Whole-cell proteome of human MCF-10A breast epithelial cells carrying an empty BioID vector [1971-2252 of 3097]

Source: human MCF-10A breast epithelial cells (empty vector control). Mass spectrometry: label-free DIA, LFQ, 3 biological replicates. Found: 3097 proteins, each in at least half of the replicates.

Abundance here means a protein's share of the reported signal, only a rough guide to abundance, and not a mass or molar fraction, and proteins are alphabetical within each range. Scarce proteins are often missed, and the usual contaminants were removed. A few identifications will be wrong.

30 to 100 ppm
  AARS2
  AATF
  ABI1
  ACOT1/ACOT2
  ADISSP
  AGTRAP
  ALDH16A1
  ALDH1L1
  ALDH6A1
  ALG5
  ANKHD1
  AP2M1
  ARPC1A
  ATP6V1G1/ATP6V1G2
  BICD2
  BOP1
  BRD3
  CARM1
  CASP3
  CDK5RAP3
  CELF1
  CHMP4A
  CIAO2B
  CLIC2
  CLPB
  CNOT3
  COA3
  CSNK2A2
  CUL3
  DHCR24
  DNAJC5
  EFL1
  EIF2B1
  EIF2D
  ELOVL1
  ENY2
  ERLIN1
  ETFDH
  EXOSC3
  EXOSC8
  FAM83H
  FASTKD2
  FKBP8
  FXR2
  GADD45GIP1
  GAPVD1
  GBF1
  GCDH
  GLRX5
  GMPPB
  GMPR2
  GNL1
  GPT2
  GSK3B
  HMBS
  HSBP1
  HSPA14
  HYPK
  ILK
  ILVBL
  IST1
  ITGAV
  KCTD12
  KDM1A
  KLC2
  KPNA1
  KRI1
  LEMD2
  LIMS1
  LSM7
  LSR
  LSS
  M6PR
  MAP4K4
  MCCC1
  MCFD2
  MICOS13
  MOB1A/MOB1B
  MRPL16
  MRPL40
  MRPL47
  MRPS17
  MRPS6
  MTOR
  MYO1E
  NCSTN
  NDUFA6
  NDUFB8
  NDUFS8
  NHP2
  NIPSNAP2
  NOB1
  NOC2L
  NOL6
  NUDT19
  NUP88
  OGT
  PARVA
  PDE12
  PLXNB2
  PM20D2
  POLR2E
  PPP1R8
  PQBP1
  PRPF31
  PRPS2
  PTRH2
  PUM3
  PURA
  PWP2
  PYCR1
  RAB18
  RAB32
  RBM17
  RDH11
  ROCK2
  RPA3
  RPE/RPEL1
  RPL37A
  RTCA
  SAMHD1
  SEPHS1
  SERPINA3
  SF3B6
  SH3BGRL
  SH3GL1
  SH3GLB1
  SLC25A22
  SLC25A4
  SLC35A4
  SMARCA4
  SMARCC1
  SNAP23
  SNRPE
  SNX9
  SPCS2
  SPINT1
  SPTBN2
  SRSF10
  STX12
  SUPT6H
  SYMPK
  TACSTD2
  THBS1
  TKFC
  TMED4
  TNS4
  TOMM20
  TRMT1L
  TUBA1A/TUBA3D/TUBA3C/…
  UBE2O
  UBE2Z
  UBLCP1
  UFL1
  VPS4A
  VRK1
  YES1
  ZNF598
  ZW10

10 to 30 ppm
  AARSD1
  ADD1
  ADPGK
  ALDH4A1
  ANXA6
  ARID1A
  ARPC5L
  ATG3
  ATP6V1H
  CC2D1A
  CCDC6
  CIAO1
  CIRBP
  CNPY3
  COPS7B
  CPPED1
  CPVL
  CUL2
  DDX50
  DPY30
  DRG2
  EFNB1
  EIF2B4
  EIF2B5
  EMC3
  EPCAM
  EXOC4
  EXOSC4
  FAM136A
  FAM50A
  FAM98A
  FAS
  FGFBP1
  FMR1
  FNTA
  GM2A
  GNL2
  GNPAT
  GYG1
  HAT1
  HIKESHI
  HMGN5
  IDH2
  IMUP
  KIF11
  KIF2A
  LAMC1
  LAMTOR3
  LIG3
  MAP2K3
  MFAP1
  MFF
  MRPL17
  MRPL23
  MRPL4
  MRPL43
  MRPL9
  MRPS2
  MYDGF
  MYH14
  MYO1D
  NAA25
  NCOA5
  NDUFAF4
  NDUFB7
  NFS1
  NOL7
  NRBP1
  NUBP2
  NUP35
  NUP58
  NXF1
  PDCL3
  PEA15
  PEX19
  PHF6
  POLD1
  POLR2A
  PPP1R2/PPP1R2B
  PRP4K
  PRRC2A
  PUM1
  PUS7
  RABEP1
  RAVER1
  RBM15
  RER1
  RFC2
  RRP15
  RRP9
  RSU1
  RTF1
  SCLY
  SGPL1
  SHMT1
  SKIC2
  SLC12A2
  SLC25A10
  SLC30A1
  SRP19
  STEAP3
  SULT1A4/SULT1A3
  TACO1
  TFB2M
  TIMM8A
  TM9SF3
  TNFAIP2
  TRIAP1
  TRIP10
  TRMT6
  TYMS
  UBA5
  UBE2E2
  UBFD1
  UBXN4
  UTP15
  UTP3
  VPS28
  WDR36
  WDR82
  YKT6
  YME1L1
  ZC3H18